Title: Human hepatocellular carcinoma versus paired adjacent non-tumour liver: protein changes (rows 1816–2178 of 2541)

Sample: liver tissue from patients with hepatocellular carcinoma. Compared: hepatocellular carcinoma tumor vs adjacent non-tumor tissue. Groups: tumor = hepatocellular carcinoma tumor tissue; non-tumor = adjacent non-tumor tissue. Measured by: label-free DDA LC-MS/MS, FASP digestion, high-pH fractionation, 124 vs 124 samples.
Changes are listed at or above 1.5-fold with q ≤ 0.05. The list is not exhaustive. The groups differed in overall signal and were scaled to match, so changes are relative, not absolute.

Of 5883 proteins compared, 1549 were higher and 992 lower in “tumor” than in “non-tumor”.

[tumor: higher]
Gene	Name	Factor
DHX8	ATP-dependent RNA helicase DHX8	2x
RBBP4	Histone-binding protein RBBP4	2x
MRPS2	Small ribosomal subunit protein uS2m	2x
UBAC2	Ubiquitin-associated domain-containing protein 2	2x
TRAF2	TNF receptor-associated factor 2	2x
PDK1	[Pyruvate dehydrogenase (acetyl-transferring)] kinase isozyme 1, mitochondrial	2x
NUP133	Nuclear pore complex protein Nup133	2x
EPS8	Epidermal growth factor receptor kinase substrate 8	2x
COIL	Coilin	2x
CD2AP	CD2-associated protein	2x
YBX3	Y-box-binding protein 3	2x
MMRN2	Multimerin-2	2x
TLE1	Transducin-like enhancer protein 1	2x
RPL36AL	Ribosomal protein eL42-like	2x
HIF1AN	Hypoxia-inducible factor 1-alpha inhibitor	2x
LMNB1	Lamin-B1	2x
UEVLD	Ubiquitin-conjugating enzyme E2 variant 3	2x
TTC4	Tetratricopeptide repeat protein 4	2x
TIAL1	Nucleolysin TIAR	2x
SLC46A1	Proton-coupled folate transporter	2x
MRPS22	Small ribosomal subunit protein mS22	2x
SRRM1	Serine/arginine repetitive matrix protein 1	2x
FASTKD5	FAST kinase domain-containing protein 5, mitochondrial	2x
GSPT2	Eukaryotic peptide chain release factor GTP-binding subunit ERF3B	2x
SCAMP2	Secretory carrier-associated membrane protein 2	2x
MRPL2	Large ribosomal subunit protein uL2m	2x
SRRM2	Serine/arginine repetitive matrix protein 2	2x
C2	Complement C2	2x
EIF2A	Eukaryotic translation initiation factor 2A	2x
RPTOR	Regulatory-associated protein of mTOR	2x
RIC8A	Chaperone Ric-8A	2x
CCNK	Cyclin-K	2x
THEM4	Acyl-coenzyme A thioesterase THEM4	2x
MYO9B	Unconventional myosin-IXb	2x
XPOT	Exportin-T	2x
MTPAP	Poly(A) RNA polymerase, mitochondrial	2x
CTPS1	CTP synthase 1	2x
PPIG	Peptidyl-prolyl cis-trans isomerase G	2x
DEK	Protein DEK	2x
CBL	E3 ubiquitin-protein ligase CBL	2x
TOP2B	DNA topoisomerase 2-beta	2x
UVRAG	UV radiation resistance-associated gene protein	2x
GOLGB1	Golgin subfamily B member 1	2x
AGPS	Alkyldihydroxyacetonephosphate synthase, peroxisomal	2x
ITM2B	Integral membrane protein 2B	2x
LARS1	Leucine--tRNA ligase, cytoplasmic	2x
G3BP1	Ras GTPase-activating protein-binding protein 1	2x
SERPINF1	Pigment epithelium-derived factor	2x
NELFCD	Negative elongation factor C/D	1.9x
UBE2I	SUMO-conjugating enzyme UBC9	1.9x
TRMT10C	tRNA methyltransferase 10 homolog C	1.9x
RIOK1	Serine/threonine-protein kinase RIO1	1.9x
CIRBP	Cold-inducible RNA-binding protein	1.9x
AARS2	Alanine--tRNA ligase, mitochondrial	1.9x
ARMH3	Armadillo-like helical domain-containing protein 3	1.9x
ASPSCR1	Tether containing UBX domain for GLUT4	1.9x
RBM26	RNA-binding protein 26	1.9x
NHP2	H/ACA ribonucleoprotein complex subunit 2	1.9x
UBQLN2	Ubiquilin-2	1.9x
RRP8	Ribosomal RNA-processing protein 8	1.9x
CASP8	Caspase-8	1.9x
SMAP	Small acidic protein	1.9x
NOS1AP	Carboxyl-terminal PDZ ligand of neuronal nitric oxide synthase protein	1.9x
PRKD2	Serine/threonine-protein kinase D2	1.9x
F8A1	40-kDa huntingtin-associated protein	1.9x
RABIF	Guanine nucleotide exchange factor MSS4	1.9x
CDK9	Cyclin-dependent kinase 9	1.9x
NR3C1	Glucocorticoid receptor	1.9x
NASP	Nuclear autoantigenic sperm protein	1.9x
MRPS10	Small ribosomal subunit protein uS10m	1.9x
NRBP1	Nuclear receptor-binding protein	1.9x
MRPL30	Large ribosomal subunit protein uL30m	1.9x
IPO7	Importin-7	1.9x
TM9SF3	Transmembrane 9 superfamily member 3	1.9x
UBE3C	Ubiquitin-protein ligase E3C	1.9x
DRAP1	Dr1-associated corepressor	1.9x
GCC1	GRIP and coiled-coil domain-containing protein 1	1.9x
CSNK2A1	Casein kinase II subunit alpha	1.9x
YME1L1	ATP-dependent zinc metalloprotease YME1L1	1.9x
RCC1L	RCC1-like G exchanging factor-like protein	1.9x
CYTH1	Cytohesin-1	1.9x
NGEF	Ephexin-1	1.9x
CD34	Hematopoietic progenitor cell antigen CD34	1.9x
RBM8A	RNA-binding protein 8A	1.9x
TIA1	Cytotoxic granule associated RNA binding protein TIA1	1.9x
ERBIN	Erbin	1.9x
NUP37	Nucleoporin Nup37	1.9x
EXOSC3	Exosome complex component RRP40	1.9x
ACLY	ATP-citrate synthase	1.9x
PLRG1	Pleiotropic regulator 1	1.9x
SMC1A	Structural maintenance of chromosomes protein 1A	1.9x
NR2C2AP	Nuclear receptor 2C2-associated protein	1.9x
ZNF638	Zinc finger protein 638	1.9x
TRIP10	Cdc42-interacting protein 4	1.9x
SF3B3	Splicing factor 3B subunit 3	1.9x
WARS2	Tryptophan--tRNA ligase, mitochondrial	1.9x
USP7	Ubiquitin carboxyl-terminal hydrolase 7	1.9x
MET	Hepatocyte growth factor receptor	1.9x
PPOX	Protoporphyrinogen oxidase	1.9x
WDR36	WD repeat-containing protein 36	1.9x
KIF5B	Kinesin-1 heavy chain	1.9x
MRPL1	Large ribosomal subunit protein uL1m	1.9x
WDR18	WD repeat-containing protein 18	1.9x
RBFOX2/RBFOX1	RNA binding protein fox-1 homolog 2	1.9x
CCDC97	Coiled-coil domain-containing protein 97	1.9x
NUP43	Nucleoporin Nup43	1.9x
GLMN	Glomulin	1.9x
NT5C3A	Cytosolic 5'-nucleotidase 3A	1.9x
MAPK14	Mitogen-activated protein kinase 14	1.9x
SRGAP2	SLIT-ROBO Rho GTPase-activating protein 2	1.9x
SF3B6	Splicing factor 3B subunit 6	1.9x
WDR3	WD repeat-containing protein 3	1.9x
DST	Dystonin	1.9x
RUVBL1	RuvB-like 1	1.9x
ZFYVE16	Zinc finger FYVE domain-containing protein 16	1.9x
PIP4K2C	Phosphatidylinositol 5-phosphate 4-kinase type-2 gamma	1.9x
TIMMDC1	Complex I assembly factor TIMMDC1, mitochondrial	1.9x
ANO6	Anoctamin-6	1.9x
DMXL2	DmX-like protein 2	1.9x
TUBG1	Tubulin gamma-1 chain	1.9x
CCDC124	Coiled-coil domain-containing protein 124	1.9x
CPSF4	Cleavage and polyadenylation specificity factor subunit 4	1.9x
INSR	Insulin receptor	1.9x
PSIP1	PC4 and SFRS1-interacting protein	1.9x
GAR1	H/ACA ribonucleoprotein complex subunit 1	1.9x
NARS1	Asparagine--tRNA ligase, cytoplasmic	1.9x
MRPS18B	Small ribosomal subunit protein mS40	1.9x
TBC1D22A	TBC1 domain family member 22A	1.9x
NDUFAF6	NADH dehydrogenase (ubiquinone) complex I, assembly factor 6	1.9x
CUX1	Protein CASP	1.9x
CNOT10	CCR4-NOT transcription complex subunit 10	1.9x
SKIC2	Superkiller complex protein 2	1.9x
ERCC5	DNA excision repair protein ERCC-5	1.9x
CAPRIN1	Caprin-1	1.9x
TBC1D13	TBC1 domain family member 13	1.9x
ORC4	Origin recognition complex subunit 4	1.9x
ARFRP1	ADP-ribosylation factor-related protein 1	1.9x
DDX3X	ATP-dependent RNA helicase DDX3X	1.9x
MTA2	Metastasis-associated protein MTA2	1.9x
BAK1	Bcl-2 homologous antagonist/killer	1.9x
ARFGAP1	ADP-ribosylation factor GTPase-activating protein 1	1.9x
MICALL1	MICAL-like protein 1	1.9x
ANXA2	Annexin A2	1.9x
ATXN10	Ataxin-10	1.9x
GPR108	Protein GPR108	1.9x
MRPL33	Large ribosomal subunit protein bL33m	1.9x
PTPN23	Tyrosine-protein phosphatase non-receptor type 23	1.9x
MAPK1	Mitogen-activated protein kinase 1	1.9x
NPTN	Neuroplastin	1.9x
RNGTT	mRNA-capping enzyme	1.9x
TRIM28	Transcription intermediary factor 1-beta	1.9x
GRIPAP1	GRIP1-associated protein 1	1.9x
CASP3	Caspase-3	1.9x
TTC19	Tetratricopeptide repeat protein 19, mitochondrial	1.9x
ANKLE2	Ankyrin repeat and LEM domain-containing protein 2	1.9x
MTA1	Metastasis-associated protein MTA1	1.9x
ACOT8	Acyl-coenzyme A thioesterase 8	1.9x
KCTD3	BTB/POZ domain-containing protein KCTD3	1.9x
PTPRF	Receptor-type tyrosine-protein phosphatase F	1.9x
SHARPIN	Sharpin	1.9x
ACBD6	Acyl-CoA-binding domain-containing protein 6	1.9x
SYK	Tyrosine-protein kinase SYK	1.9x
RFFL	E3 ubiquitin-protein ligase rififylin	1.9x
ITSN2	Intersectin-2	1.9x
NUP58	Nucleoporin p58/p45	1.8x
CNOT2	CCR4-NOT transcription complex subunit 2	1.8x
RELCH	RAB11-binding protein RELCH	1.8x
DCP1A	mRNA-decapping enzyme 1A	1.8x
PWP1	Periodic tryptophan protein 1 homolog	1.8x
DDX17	Probable ATP-dependent RNA helicase DDX17	1.8x
LSM14A	Protein LSM14 homolog A	1.8x
PEX11B	Peroxisomal membrane protein 11B	1.8x
TAF15	TATA-binding protein-associated factor 2N	1.8x
NME7	Nucleoside diphosphate kinase homolog 7	1.8x
TPRG1L	Tumor protein p63-regulated gene 1-like protein	1.8x
DYNLT3	Dynein light chain Tctex-type 3	1.8x
SBNO1	Protein strawberry notch homolog 1	1.8x
AHCTF1	Protein ELYS	1.8x
PEX16	Peroxisomal membrane protein PEX16	1.8x
DNAJC1	DnaJ homolog subfamily C member 1	1.8x
TNPO2	Transportin-2	1.8x
SF3A2	Splicing factor 3A subunit 2	1.8x
CDC5L	Cell division cycle 5-like protein	1.8x
MRPL32	Large ribosomal subunit protein bL32m	1.8x
RBM15	RNA-binding protein 15	1.8x
VPS50	Syndetin	1.8x
STAG1	Cohesin subunit SA-1	1.8x
SCAF4	SR-related and CTD-associated factor 4	1.8x
POLR2A	DNA-directed RNA polymerase II subunit RPB1	1.8x
PTPRJ	Receptor-type tyrosine-protein phosphatase eta	1.8x
AFG2A	ATPase family gene 2 protein homolog A	1.8x
RIPK1	Receptor-interacting serine/threonine-protein kinase 1	1.8x
MRPL57	Large ribosomal subunit protein mL63	1.8x
EFL1	Elongation factor-like GTPase 1	1.8x
MED20	Mediator of RNA polymerase II transcription subunit 20	1.8x
SFPQ	Splicing factor, proline- and glutamine-rich	1.8x
PLXDC2	Plexin domain-containing protein 2	1.8x
MTREX	Exosome RNA helicase MTR4	1.8x
NOC4L	Nucleolar complex protein 4 homolog	1.8x
VBP1	Prefoldin subunit 3	1.8x
C11orf68	UPF0696 protein C11orf68	1.8x
EXOC4	Exocyst complex component 4	1.8x
GPR107	Protein GPR107	1.8x
SP1	Transcription factor Sp1	1.8x
PLEKHF2	Pleckstrin homology domain-containing family F member 2	1.8x
ARL15	ADP-ribosylation factor-like protein 15	1.8x
CREB1	Cyclic AMP-responsive element-binding protein 1	1.8x
MYO6	Unconventional myosin-VI	1.8x
IRAK4	Interleukin-1 receptor-associated kinase 4	1.8x
PLBD2	Putative phospholipase B-like 2	1.8x
EIF5B	Eukaryotic translation initiation factor 5B	1.8x
TNPO3	Transportin-3	1.8x
GTF3C5	General transcription factor 3C polypeptide 5	1.8x
HMGA1	High mobility group protein HMG-I/HMG-Y	1.8x
PIGT	GPI-anchor transamidase component PIGT	1.8x
EDEM3	ER degradation-enhancing alpha-mannosidase-like protein 3	1.8x
TAP2	Antigen peptide transporter 2	1.8x
DENND4C	DENN domain-containing protein 4C	1.8x
EXOC7	Exocyst complex component 7	1.8x
AKAP8	A-kinase anchor protein 8	1.8x
CDC40	Pre-mRNA-processing factor 17	1.8x
ZC3H11A	Zinc finger CCCH domain-containing protein 11A	1.8x
KIFBP	KIF-binding protein	1.8x
IGBP1	Immunoglobulin-binding protein 1	1.8x
DNAJC8	DnaJ homolog subfamily C member 8	1.8x
IPO11	Importin-11	1.8x
RTF2	Replication termination factor 2	1.8x
CYFIP2	Cytoplasmic FMR1-interacting protein 2	1.8x
NOC2L	Nucleolar complex protein 2 homolog	1.8x
MRPS21	Small ribosomal subunit protein bS21m	1.8x
TOX4	TOX high mobility group box family member 4	1.8x
ZC3H4	Zinc finger CCCH domain-containing protein 4	1.8x
PIGU	GPI-anchor transamidase component PIGU	1.8x
MSI2	RNA-binding protein Musashi homolog 2	1.8x
ATM	Serine-protein kinase ATM	1.8x
ATOX1	Copper transport protein ATOX1	1.8x
FARSB	Phenylalanine--tRNA ligase beta subunit	1.8x
NUDT16L1	Tudor-interacting repair regulator protein	1.8x
SKIC8	Superkiller complex protein 8	1.8x
MAPRE1	Microtubule-associated protein RP/EB family member 1	1.8x
EXOC6	Exocyst complex component 6	1.8x
SNX7	Sorting nexin-7	1.8x
PQBP1	Polyglutamine-binding protein 1	1.8x
FRK	Tyrosine-protein kinase FRK	1.8x
DTNBP1	Dysbindin	1.8x
SF3B1	Splicing factor 3B subunit 1	1.8x
TSNAX	Translin-associated protein X	1.8x
SNRPA	U1 small nuclear ribonucleoprotein A	1.8x
GIGYF2	GRB10-interacting GYF protein 2	1.8x
SRSF2	Serine/arginine-rich splicing factor 2	1.8x
HSPA4	Heat shock 70 kDa protein 4	1.8x
DCAF1	DDB1- and CUL4-associated factor 1	1.8x
GET4	Golgi to ER traffic protein 4 homolog	1.8x
STX10	Syntaxin-10	1.8x
SHROOM1	Protein Shroom1	1.8x
ABHD4	(Lyso)-N-acylphosphatidylethanolamine lipase	1.8x
LCMT1	Leucine carboxyl methyltransferase 1	1.8x
WASHC5	WASH complex subunit 5	1.8x
PKN2	Serine/threonine-protein kinase N2	1.8x
HS2ST1	Heparan sulfate 2-O-sulfotransferase 1	1.8x
SLMAP	Sarcolemmal membrane-associated protein	1.8x
POLB	DNA polymerase beta	1.8x
PGM2L1	Glucose 1,6-bisphosphate synthase	1.8x
MVP	Major vault protein	1.8x
SF3A3	Splicing factor 3A subunit 3	1.8x
SUPV3L1	ATP-dependent RNA helicase SUPV3L1, mitochondrial	1.8x
BYSL	Bystin	1.8x
CFHR5	Complement factor H-related protein 5	1.8x
GNPAT	Dihydroxyacetone phosphate acyltransferase	1.8x
UPF3B	Regulator of nonsense transcripts 3B	1.8x
SNX30	Sorting nexin-30	1.8x
ARFGAP3	ADP-ribosylation factor GTPase-activating protein 3	1.8x
SAFB2	Scaffold attachment factor B2	1.8x
FRYL	Protein furry homolog-like	1.8x
ACP6	Lysophosphatidic acid phosphatase type 6	1.8x
ZNRD2	Protein ZNRD2	1.8x
TFCP2	Alpha-globin transcription factor CP2	1.8x
DNAJC7	DnaJ homolog subfamily C member 7	1.8x

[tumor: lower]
Gene	Protein	Factor
PRPSAP1	Phosphoribosyl pyrophosphate synthase-associated protein 1	1.7x
PHB2	Prohibitin-2	1.7x
C2orf72	Uncharacterized protein C2orf72	1.7x
PTMS	Parathymosin	1.7x
RAP1A	Ras-related protein Rap-1A	1.7x
TBC1D24	TBC1 domain family member 24	1.7x
MAT2A	S-adenosylmethionine synthase isoform type-2	1.7x
CYP20A1	Cytochrome P450 20A1	1.7x
ARRB1	Beta-arrestin-1	1.7x
ABHD10	Palmitoyl-protein thioesterase ABHD10, mitochondrial	1.7x
CNNM4	Metal transporter CNNM4	1.7x
GSS	Glutathione synthetase	1.7x
CHID1	Chitinase domain-containing protein 1	1.6x
TXNDC17	Thioredoxin domain-containing protein 17	1.6x
LIMS1	LIM and senescent cell antigen-like-containing domain protein 1	1.6x
SYNJ1	Synaptojanin-1	1.6x
AKT1	RAC-alpha serine/threonine-protein kinase	1.6x
NDUFB11	NADH dehydrogenase [ubiquinone] 1 beta subcomplex subunit 11, mitochondrial	1.6x
HADHA	Trifunctional enzyme subunit alpha, mitochondrial	1.6x
ABCD3	ATP-binding cassette sub-family D member 3	1.6x
GSTP1	Glutathione S-transferase P	1.6x
IL16	Pro-interleukin-16	1.6x
SLC35A3	UDP-N-acetylglucosamine transporter	1.6x
GLO1	Lactoylglutathione lyase	1.6x
RCN1	Reticulocalbin-1	1.6x
SEC11A	Signal peptidase complex catalytic subunit SEC11A	1.6x
KGD4	Alpha-ketoglutarate dehydrogenase component 4	1.6x
OBSCN	Obscurin	1.6x
ECI2	Enoyl-CoA delta isomerase 2	1.6x
MYLK	Myosin light chain kinase, smooth muscle	1.6x
SLC31A1	High affinity copper uptake protein 1	1.6x
PSMB1	Proteasome subunit beta type-1	1.6x
UQCRC2	Cytochrome b-c1 complex subunit 2, mitochondrial	1.6x
OXNAD1	Oxidoreductase NAD-binding domain-containing protein 1	1.6x
MOGS	Mannosyl-oligosaccharide glucosidase	1.6x
GNG2	Guanine nucleotide-binding protein G(I)/G(S)/G(O) subunit gamma-2	1.6x
PSMB2	Proteasome subunit beta type-2	1.6x
PPA2	Inorganic pyrophosphatase 2, mitochondrial	1.6x
PRCP	Lysosomal Pro-X carboxypeptidase	1.6x
ITPR2	Inositol 1,4,5-trisphosphate-gated calcium channel ITPR2	1.6x
EHMT2	Histone-lysine N-methyltransferase EHMT2	1.6x
NDUFAB1	Acyl carrier protein, mitochondrial	1.6x
NPC2	NPC intracellular cholesterol transporter 2	1.6x
ACSF2	Medium-chain acyl-CoA ligase ACSF2, mitochondrial	1.6x
PSMA4	Proteasome subunit alpha type-4	1.6x
IGHA1	Immunoglobulin heavy constant alpha 1	1.6x
GALK1	Galactokinase	1.6x
SEC24B	Protein transport protein Sec24B	1.6x
PRDX1	Peroxiredoxin-1	1.6x
PANK1	Pantothenate kinase 1	1.6x
FAM120B	Constitutive coactivator of peroxisome proliferator-activated receptor gamma	1.6x
UQCRC1	Cytochrome b-c1 complex subunit 1, mitochondrial	1.6x
TMEM222	Transmembrane protein 222	1.6x
LPCAT3	Lysophospholipid acyltransferase 5	1.6x
NDUFS8	NADH dehydrogenase [ubiquinone] iron-sulfur protein 8, mitochondrial	1.6x
PIGV	GPI alpha-1,6-mannosyltransferase 2	1.6x
CRK	Adapter molecule crk	1.6x
DLST	Dihydrolipoyllysine-residue succinyltransferase component of 2-oxoglutarate dehydrogenase complex, mitochondrial	1.5x
VAV2	Guanine nucleotide exchange factor VAV2	1.5x
C1QA	Complement C1q subcomponent subunit A	1.5x
MIOS	GATOR2 complex protein MIOS	1.5x
VAPB	Vesicle-associated membrane protein-associated protein B/C	1.5x
GANAB	Neutral alpha-glucosidase AB	1.5x
TIMM13	Mitochondrial import inner membrane translocase subunit Tim13	1.5x
SHFL	Shiftless antiviral inhibitor of ribosomal frameshifting protein	1.5x
CALM1	Calmodulin	1.5x
CTSZ	Cathepsin Z	1.5x
MLEC	Malectin	1.5x
CLTB	Clathrin light chain B	1.5x
PSMA3	Proteasome subunit alpha type-3	1.5x
IGLC2	Ig lambda-2 chain C regions	1.5x
NDUFS3	NADH dehydrogenase [ubiquinone] iron-sulfur protein 3, mitochondrial	1.5x
NLN	Neurolysin, mitochondrial	1.5x
ANTXR2	Anthrax toxin receptor 2	1.5x
LDHA	L-lactate dehydrogenase A chain	1.5x
ARPC1A	Actin-related protein 2/3 complex subunit 1A	1.5x
ACYP2	Acylphosphatase-2	1.5x
TPI1	Triosephosphate isomerase	1.5x
ACTC1	Actin, alpha cardiac muscle 1	1.5x
AP2A2	AP-2 complex subunit alpha-2	1.5x
PSMA1	Proteasome subunit alpha type-1	1.5x
APMAP	Adipocyte plasma membrane-associated protein	1.5x
SCO2	Protein SCO2 homolog, mitochondrial	1.5x
PAICS	Bifunctional phosphoribosylaminoimidazole carboxylase/phosphoribosylaminoimidazole succinocarboxamide synthetase	1.5x
CISD1	CDGSH iron-sulfur domain-containing protein 1	1.5x